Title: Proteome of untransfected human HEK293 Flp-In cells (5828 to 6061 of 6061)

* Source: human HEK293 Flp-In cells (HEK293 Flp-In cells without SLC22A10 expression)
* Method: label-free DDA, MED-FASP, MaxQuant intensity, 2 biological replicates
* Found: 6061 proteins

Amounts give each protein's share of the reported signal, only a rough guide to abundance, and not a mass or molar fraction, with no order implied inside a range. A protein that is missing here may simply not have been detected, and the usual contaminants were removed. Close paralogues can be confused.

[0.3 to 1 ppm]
* AGTPBP1 Cytosolic carboxypeptidase 1 [Q9UPW5]
* AHCYL2 Adenosylhomocysteinase 3 [Q96HN2]
* AHNAK2 Protein AHNAK2 [Q8IVF2]
* AP1S3 AP-1 complex subunit sigma-3 [Q96PC3]
* AP4B1 AP-4 complex subunit beta-1 [Q9Y6B7]
* AP4E1 AP-4 complex subunit epsilon-1 [Q9UPM8]
* AP5B1 AP-5 complex subunit beta-1 [Q2VPB7]
* AP5S1 AP-5 complex subunit sigma-1 [Q9NUS5]
* APOBEC3F/APOBEC3D DNA dC->dU-editing enzyme APOBEC-3F [Q8IUX4]
* APPL2 DCC-interacting protein 13-beta [Q8NEU8]
* ARFGEF2 Brefeldin A-inhibited guanine nucleotide-exchange protein 2 [Q9Y6D5]
* ARFGEF3 Brefeldin A-inhibited guanine nucleotide-exchange protein 3 [Q5TH69]
* ARL14EP ARL14 effector protein [Q8N8R7]
* ASB6 Ankyrin repeat and SOCS box protein 6 [Q9NWX5]
* ATF6B Cyclic AMP-dependent transcription factor ATF-6 beta [Q99941]
* ATF7 Cyclic AMP-dependent transcription factor ATF-7 [P17544]
* ATG12 Ubiquitin-like protein ATG12 [O94817]
* ATP9A Probable phospholipid-transporting ATPase IIA [O75110]
* BCAP29 B-cell receptor-associated protein 29 [Q9UHQ4]
* BDH2 Dehydrogenase/reductase SDR family member 6 [Q9BUT1]
* C1orf198 Uncharacterized protein C1orf198 [Q9H425]
* CA5B Carbonic anhydrase 5B, mitochondrial [Q9Y2D0]
* CABLES1 CDK5 and ABL1 enzyme substrate 1 [Q8TDN4]
* CASKIN2 Caskin-2 [Q8WXE0]
* CASP10 Caspase-10 [Q92851]
* CELSR1 Cadherin EGF LAG seven-pass G-type receptor 1 [Q9NYQ6]
* CEP152 Centrosomal protein of 152 kDa [O94986]
* CEP76 Centrosomal protein of 76 kDa [Q8TAP6]
* CIAO2A Cytosolic iron-sulfur assembly component 2A [Q9H5X1]
* CLCN5 H(+)/Cl(-) exchange transporter 5 [P51795]
* COMMD1 COMM domain-containing protein 1 [Q8N668]
* CORO1A Coronin-1A [P31146]
* CPT1A Carnitine O-palmitoyltransferase 1, liver isoform [P50416]
* CRBN Protein cereblon [Q96SW2]
* CROT Peroxisomal carnitine O-octanoyltransferase [Q9UKG9]
* CRYL1 Lambda-crystallin homolog [Q9Y2S2]
* CTDSP1 Carboxy-terminal domain RNA polymerase II polypeptide A small phosphatase 1 [Q9GZU7]
* CTU2 Cytoplasmic tRNA 2-thiolation protein 2 [Q2VPK5]
* DESI2 Deubiquitinase DESI2 [Q9BSY9]
* DHX35 Probable ATP-dependent RNA helicase DHX35 [Q9H5Z1]
* DNAJC25 DnaJ homolog subfamily C member 25 [Q9H1X3]
* DOCK1 Dedicator of cytokinesis protein 1 [Q14185]
* DPF3 Zinc finger protein DPF3 [Q92784]
* DTNB Dystrobrevin beta [O60941]
* DUSP14 Dual specificity protein phosphatase 14 [O95147]
* EEF1AKMT2 EEF1A lysine methyltransferase 2 [Q5JPI9]
* EIF1AD Probable RNA-binding protein EIF1AD [Q8N9N8]
* EPDR1 Mammalian ependymin-related protein 1 [Q9UM22]
* EXO1 Exonuclease 1 [Q9UQ84]
* EXOG Nuclease EXOG, mitochondrial [Q9Y2C4]
* FA2H Fatty acid 2-hydroxylase [Q7L5A8]
* FASTKD1 FAST kinase domain-containing protein 1, mitochondrial [Q53R41]
* FBXL6 F-box/LRR-repeat protein 6 [Q8N531]
* FBXO4 F-box only protein 4 [Q9UKT5]
* FBXO44 F-box only protein 44 [Q9H4M3]
* FIGNL1 Fidgetin-like protein 1 [Q6PIW4]
* FLCN Folliculin [Q8NFG4]
* FOXRED2 FAD-dependent oxidoreductase domain-containing protein 2 [Q8IWF2]
* FRA10AC1 Protein FRA10AC1 [Q70Z53]
* FTL Ferritin light chain [P02792]
* FUNDC2 FUN14 domain-containing protein 2 [Q9BWH2]
* GDPGP1 GDP-D-glucose phosphorylase 1 [Q6ZNW5]
* GMEB2 Glucocorticoid modulatory element-binding protein 2 [Q9UKD1]
* GNPTAB N-acetylglucosamine-1-phosphotransferase subunits alpha/beta [Q3T906]
* GPRASP2/GPRASP1 G-protein coupled receptor-associated sorting protein 2 [Q96D09]
* GTPBP2 GTP-binding protein 2 [Q9BX10]
* GUCY1B1 Guanylate cyclase soluble subunit beta-1 [Q02153]
* HCFC2 Host cell factor 2 [Q9Y5Z7]
* HIC2 Hypermethylated in cancer 2 protein [Q96JB3]
* HOMER2 Homer protein homolog 2 [Q9NSB8]
* HOOK2 Protein Hook homolog 2 [Q96ED9]
* IBTK Inhibitor of Bruton tyrosine kinase [Q9P2D0]
* INPP4A Inositol polyphosphate-4-phosphatase type I A [Q96PE3]
* INTS6L Integrator complex subunit 6-like [Q5JSJ4]
* ITGB3BP Centromere protein R [Q13352]
* KLHL22 Kelch-like protein 22 [Q53GT1]
* KMT5C Histone-lysine N-methyltransferase KMT5C [Q86Y97]
* L3HYPDH Trans-3-hydroxy-L-proline dehydratase [Q96EM0]
* LATS1 Serine/threonine-protein kinase LATS1 [O95835]
* LCMT2 tRNA wybutosine-synthesizing protein 4 [O60294]
* LEPROT Leptin receptor gene-related protein [O15243]
* LRCH4 Leucine-rich repeat and calponin homology domain-containing protein 4 [O75427]
* LRRC8E Volume-regulated anion channel subunit LRRC8E [Q6NSJ5]
* MAGED1 Melanoma-associated antigen D1 [Q9Y5V3]
* MAGI3 Membrane-associated guanylate kinase, WW and PDZ domain-containing protein 3 [Q5TCQ9]
* MAN2A2 Alpha-mannosidase 2x [P49641]
* MAN2B2 Epididymis-specific alpha-mannosidase [Q9Y2E5]
* MAPK8 Mitogen-activated protein kinase 8 [P45983]
* MED19 Mediator of RNA polymerase II transcription subunit 19 [A0JLT2]
* MLST8 Target of rapamycin complex subunit LST8 [I3L2E7]
* MON1B Vacuolar fusion protein MON1 homolog B [Q7L1V2]
* MYBL2 Myb-related protein B [P10244]
* MYORG Myogenesis-regulating glycosidase [Q6NSJ0]
* NBEAL2 Neurobeachin-like protein 2 [Q6ZNJ1]
* NEB Nebulin [P20929]
* NFIB Nuclear factor 1 [A0A1B0GW37]
* NFKB1 Nuclear factor NF-kappa-B p105 subunit [P19838]
* NPEPL1 Probable aminopeptidase NPEPL1 [Q8NDH3]
* NRBF2 Nuclear receptor-binding factor 2 [Q96F24]
* NUB1 NEDD8 ultimate buster 1 [Q9Y5A7]
* ORMDL1 ORM1-like protein 1 [Q9P0S3]
* OSBPL6 Oxysterol-binding protein-related protein 6 [Q9BZF3]
* P3H2 Prolyl 3-hydroxylase 2 [Q8IVL5]
* PACS1 Phosphofurin acidic cluster sorting protein 1 [Q6VY07]
* PARP9 Protein mono-ADP-ribosyltransferase PARP9 [Q8IXQ6]
* PAX6 Paired box protein Pax-6 [P26367]
* PCNX3 Pecanex-like protein 3 [Q9H6A9]
* PLCB1 1-phosphatidylinositol 4,5-bisphosphate phosphodiesterase beta-1 [Q9NQ66]
* PLEKHG4 Puratrophin-1 [Q58EX7]
* POMGNT1 Protein O-linked-mannose beta-1,2-N-acetylglucosaminyltransferase 1 [Q8WZA1]
* PPP1R11 E3 ubiquitin-protein ligase PPP1R11 [O60927]
* PPP1R13L RelA-associated inhibitor [Q8WUF5]
* PRR3 Proline-rich protein 3 [P79522]
* RINL Ras and Rab interactor-like protein [Q6ZS11]
* RMC1 Regulator of MON1-CCZ1 complex [Q96DM3]
* RNF14 E3 ubiquitin-protein ligase RNF14 [Q9UBS8]
* RNF214 RING finger protein 214 [Q8ND24]
* RNF6 E3 ubiquitin-protein ligase RNF6 [Q9Y252]
* RTF2 Replication termination factor 2 [Q9BY42]
* SAV1 Protein salvador homolog 1 [Q9H4B6]
* SCAND1 SCAN domain-containing protein 1 [P57086]
* SCAPER S phase cyclin A-associated protein in the endoplasmic reticulum [Q9BY12]
* SERPINE2 Glia-derived nexin [P07093]
* SETMAR Histone-lysine N-methyltransferase SETMAR [Q53H47]
* SLC25A51/SLC25A52 Mitochondrial nicotinamide adenine dinucleotide transporter SLC25A51 [Q9H1U9]
* SLC7A11 Cystine/glutamate transporter [Q9UPY5]
* SLF2 SMC5-SMC6 complex localization factor protein 2 [Q8IX21]
* SMG6 Telomerase-binding protein EST1A [Q86US8]
* SPON1 Spondin-1 [Q9HCB6]
* STAM2 Signal transducing adapter molecule 2 [O75886]
* STX3 Syntaxin-3 [Q13277]
* SUPT7L STAGA complex 65 subunit gamma [O94864]
* TCEAL3/TCEAL5 Transcription elongation factor A protein-like 3 [Q969E4]
* TENT2 Poly(A) RNA polymerase GLD2 [Q6PIY7]
* TEX2 Testis-expressed protein 2 [Q8IWB9]
* TLE5 TLE family member 5 [Q08117]
* TMEM104 Transmembrane protein 104 [Q8NE00]
* TMEM231 Transmembrane protein 231 [Q9H6L2]
* TMOD2 Tropomodulin-2 [Q9NZR1]
* TRAF6 TNF receptor-associated factor 6 [Q9Y4K3]
* TTC28 Tetratricopeptide repeat protein 28 [Q96AY4]
* UBP1 Upstream-binding protein 1 [Q9NZI7]
* UBR3 E3 ubiquitin-protein ligase UBR3 [Q6ZT12]
* USF1 Upstream stimulatory factor 1 [P22415]
* VPS39 Vam6/Vps39-like protein [Q96JC1]
* VPS41 Vacuolar protein sorting-associated protein 41 homolog [P49754]
* ZBTB8OS Protein archease [Q8IWT0]
* ZC3H7A Zinc finger CCCH domain-containing protein 7A [Q8IWR0]
* ZNF24 Zinc finger protein 24 [P17028]
* ZNF462 Zinc finger protein 462 [Q96JM2]
* ZSCAN18 Zinc finger and SCAN domain-containing protein 18 [Q8TBC5]

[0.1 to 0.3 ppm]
* ABCA2 ATP-binding cassette sub-family A member 2 [Q9BZC7]
* ABCC10 ATP-binding cassette sub-family C member 10 [Q5T3U5]
* ABCC5 ATP-binding cassette sub-family C member 5 [O15440]
* ACBD7 Acyl-CoA-binding domain-containing protein 7 [Q8N6N7]
* ADAMTS1 A disintegrin and metalloproteinase with thrombospondin motifs 1 [Q9UHI8]
* ATP11A Phospholipid-transporting ATPase IH [P98196]
* BRIP1 Fanconi anemia group J protein [Q9BX63]
* BRWD3 Bromodomain and WD repeat-containing protein 3 [Q6RI45]
* CALHM5 Calcium homeostasis modulator protein 5 [Q8N5C1]
* CASP9 Caspase-9 [P55211]
* CCDC88A Girdin [Q3V6T2]
* CCP110 Centriolar coiled-coil protein of 110 kDa [O43303]
* CD58 Lymphocyte function-associated antigen 3 [P19256]
* CENPI Centromere protein I [Q92674]
* CEP41 Centrosomal protein of 41 kDa [Q9BYV8]
* CHML Rab proteins geranylgeranyltransferase component A 2 [P26374]
* CHSY1 Chondroitin sulfate synthase 1 [Q86X52]
* COL1A1 Collagen alpha-1(I) chain [P02452]
* DENND4A C-myc promoter-binding protein [Q7Z401]
* DPH6 Diphthine--ammonia ligase [Q7L8W6]
* EDIL3 EGF-like repeat and discoidin I-like domain-containing protein 3 [O43854]
* ENTPD6 Ectonucleoside triphosphate diphosphohydrolase 6 [O75354]
* FGF2 Fibroblast growth factor 2 [P09038]
* FHIP1B FHF complex subunit HOOK-interacting protein 1B [Q8N612]
* FIRRM FIGNL1-interacting regulator of recombination and mitosis [Q9NSG2]
* FN1 Fibronectin [P02751]
* FRMD5 FERM domain-containing protein 5 [Q7Z6J6]
* FRMD6 FERM domain-containing protein 6 [Q96NE9]
* FSD1 Fibronectin type III and SPRY domain-containing protein 1 [Q9BTV5]
* GJC1 Gap junction gamma-1 protein [P36383]
* GPRIN1 G protein-regulated inducer of neurite outgrowth 1 [Q7Z2K8]
* GRID1 Glutamate receptor ionotropic, delta-1 [Q9ULK0]
* GTF2H1 General transcription factor IIH subunit 1 [P32780]
* HMGCR 3-hydroxy-3-methylglutaryl-coenzyme A reductase [P04035]
* INPPL1 Phosphatidylinositol 3,4,5-trisphosphate 5-phosphatase 2 [O15357]
* KANK1 KN motif and ankyrin repeat domain-containing protein 1 [Q14678]
* LIPT2 Octanoyl-[acyl-carrier-protein]:protein N-octanoyltransferase LIPT2, mitochondrial [A6NK58]
* MAP7D3 MAP7 domain-containing protein 3 [Q8IWC1]
* MCC Colorectal mutant cancer protein [P23508]
* MED22 Mediator of RNA polymerase II transcription subunit 22 [Q15528]
* MED6 Mediator of RNA polymerase II transcription subunit 6 [O75586]
* MELK Maternal embryonic leucine zipper kinase [Q14680]
* METTL21A Protein N-lysine methyltransferase METTL21A [Q8WXB1]
* METTL26 Methyltransferase-like 26 [Q96S19]
* MIEF2 Mitochondrial dynamics protein MID49 [Q96C03]
* MTERF2 Transcription termination factor 2, mitochondrial [Q49AM1]
* MTMR9 Myotubularin-related protein 9 [Q96QG7]
* NET1 Neuroepithelial cell-transforming gene 1 protein [Q7Z628]
* PDP1 [Pyruvate dehydrogenase [acetyl-transferring]]-phosphatase 1, mitochondrial [Q9P0J1]
* PHLDB2 Pleckstrin homology-like domain family B member 2 [Q86SQ0]
* PLD2 Phospholipase D2 [O14939]
* PPM1D Protein phosphatase 1D [O15297]
* PTPN14 Tyrosine-protein phosphatase non-receptor type 14 [Q15678]
* RPUSD4 Pseudouridylate synthase RPUSD4, mitochondrial [Q96CM3]
* S1PR2 Sphingosine 1-phosphate receptor 2 [O95136]
* SALL1 Sal-like protein 1 [Q9NSC2]
* SAPCD2 Suppressor APC domain-containing protein 2 [Q86UD0]
* SESN1 Sestrin-1 [Q9Y6P5]
* STON2 Stonin-2 [Q8WXE9]
* SUSD5 Sushi domain-containing protein 5 [O60279]
* TBK1 Serine/threonine-protein kinase TBK1 [Q9UHD2]
* TMEM242 Transmembrane protein 242 [Q9NWH2]
* TRIM11 E3 ubiquitin-protein ligase TRIM11 [Q96F44]
* TTPAL Alpha-tocopherol transfer protein-like [Q9BTX7]
* UBL7 Ubiquitin-like protein 7 [Q96S82]
* WDFY3 WD repeat and FYVE domain-containing protein 3 [Q8IZQ1]
* WDR91 WD repeat-containing protein 91 [A4D1P6]
* YIPF1 Protein YIPF1 [Q9Y548]
* ZFP36L2 mRNA decay activator protein ZFP36L2 [P47974]

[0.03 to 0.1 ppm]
* ATM Serine-protein kinase ATM [Q13315]
* AVEN Cell death regulator Aven [Q9NQS1]
* CBX6 Chromobox protein homolog 6 [O95503]
* CDC6 Cell division control protein 6 homolog [Q99741]
* CYP27A1 Sterol 26-hydroxylase, mitochondrial [Q02318]
* HOXD11 Homeobox protein Hox-D11 [P31277]
* KLHL13/KLHL9 Kelch-like protein 13 [Q9P2N7]
* NFATC1 Nuclear factor of activated T-cells, cytoplasmic 1 [O95644]
* RICTOR Rapamycin-insensitive companion of mTOR [Q6R327]
* SNX13 Sorting nexin-13 [Q9Y5W8]
* SNX19 Sorting nexin-19 [Q92543]
* SPHK2 Sphingosine kinase 2 [Q9NRA0]
* ZBTB14 Zinc finger and BTB domain-containing protein 14 [O43829]

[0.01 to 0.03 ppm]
* HERPUD1 Homocysteine-responsive endoplasmic reticulum-resident ubiquitin-like domain member 1 protein [Q15011]